**Homo sapiens EDARADD (Ectodysplasin-A receptor-associated adapter protein)**

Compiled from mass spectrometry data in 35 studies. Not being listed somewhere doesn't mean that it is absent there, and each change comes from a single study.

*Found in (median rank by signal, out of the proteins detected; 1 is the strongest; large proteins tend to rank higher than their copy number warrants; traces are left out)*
- EBC-1 cells | rank 80 of 7100 (1 study)
- KCNR cells | rank 1500 of 8700 (1 study)
- pancreatic cancer cells | rank 1600 of 6300 (1 study)
- MAST109 cells | rank 1900 of 8700 (1 study)
- Mast97 cells | rank 1900 of 8700 (1 study)
- thrombus | rank 1400 of 2300 (1 study)
- HMC3 cells | rank 3100 of 8200 (1 study)
- Huh7 cells (Homo sapiens with Severe acute respiratory syndrome coronavirus 2) | rank 2800 of 4200 (1 study)
- gingival fibroblasts (Homo sapiens with Human alphaherpesvirus 1) | rank 3100 of 5200 (1 study)
- PANC-1 cells | rank 3900 of 7800 (3 studies, 3600 to 4000)
- BeWo b30 cells | rank 2800 of 4000 (1 study)
- K562 cells | rank 3900 of 6900 (5 studies, 1800 to 5500)
- HEK293T cells | rank 4000 of 6900 (2 studies, 2800 to 5300)
- HEL cells | rank 3600 of 5500 (1 study)
- A549 cells | rank 4300 of 7100 (2 studies, 3800 to 4800)
- mobilized peripheral blood CD34+ cells | rank 4800 of 8300 (1 study)
- H460 cells | rank 4300 of 6500 (1 study)
- NCI-H660 cells | rank 5400 of 9500 (1 study)
- HEK293 cells | rank 6500 of 10000 (2 studies, 6100 to 6800)
- LS180 cells | rank 7400 of 11000 (1 study)

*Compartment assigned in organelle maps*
- cytosol | HEK293 cells

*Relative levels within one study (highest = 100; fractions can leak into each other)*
- SUM149PT cells 100, T47D cells 67, MDA-MB-157 cells 48, HCC38 cells 38, down to CAL-51 cells 16
- LC4-1 cells 100, P30-OHKUBO cells 50, REH cells 26, A3 cells 25, down to 380 cells 2

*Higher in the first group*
- embryoid body differentiation vs undifferentiated stem cells [embryoid bodies differentiated from human HS980 embryonic stem cells vs human HS980 embryonic stem cells]: 1.4-fold (n=3)
- day 12 of HC3X differentiation vs day 0 undifferentiated [human induced pluripotent stem cells undergoing hepatogenic differentiation]: 2.3-fold (n=4)
- squamous cell carcinoma vs adenocarcinoma [early-stage non-small cell lung cancer tumours]: 2.2-fold (n=32)
- large cell neuroendocrine carcinoma vs adenocarcinoma [early-stage non-small cell lung cancer tumours]: 1.4-fold (n=10)
- tamoxifen-resistant (TAMR) cells with 4-hydroxytamoxifen vs parental cells in normal medium [human MCF7 breast cancer cells]: quantified only in TAMR (n=3)

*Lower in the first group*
- cisplatin vs dimethylformamide vehicle [human A549 lung carcinoma cells]: 1.6-fold (n=5)
- HSV-1 infection 72 h vs 0 h [human gingival fibroblasts cultured in vitro]: 1.6-fold (n=3)
- KRAS G13D vs wild-type KRAS expression [human HEK293 Flp-In T-REx cells with tetracycline-induced KRAS-APEX2 fusion]: 1.6-fold (n=3)
- NDUFS2 knockout vs wild type [human HEK293T cells]: 1.6-fold (n=3)
- MG132 vs DMSO in complete medium [human HEK293T cells]: 1.6-fold (n=4)
- MG132 vs DMSO in cysteine-free medium [human HEK293T cells]: 1.7-fold (n=4)
- elesclomol with CuCl2 vs vehicle (DMSO) [human HT-1080 fibrosarcoma cells]: 1.3-fold (n=3)
- LIN28A overexpression vs empty vector [human K562 cells stably transduced with a lentiviral vector]: 1.6-fold (n=3)

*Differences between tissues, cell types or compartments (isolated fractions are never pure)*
- nucleus vs cytosol, resting cells [Homo sapiens CD4+ T cells]: 2.6-fold lower (n=3)
- membrane/organelle fraction vs cytosol, resting cells [Homo sapiens CD4+ T cells]: 2.9-fold lower (n=3)